# Staphylococcus aureus SAUSA300_0795 – Putative thioredoxin

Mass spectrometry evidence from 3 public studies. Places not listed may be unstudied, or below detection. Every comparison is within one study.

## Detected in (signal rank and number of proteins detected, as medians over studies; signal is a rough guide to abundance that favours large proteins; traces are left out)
cultured cells: #1000 of 1900 (3 studies, 440 to 1200)

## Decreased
Staphylococcus aureus JE2 (MRSA) cultures grown on agar; growth on bovine serum vs growth on BHI: 6.6x (n=5)
Staphylococcus aureus JE2 (MRSA) cultures grown on agar; growth in milk vs growth on BHI: 30x (n=5)
Staphylococcus aureus JE2 (MRSA) cultures grown on agar; growth in milk vs growth on bovine serum: 4.3x (n=5)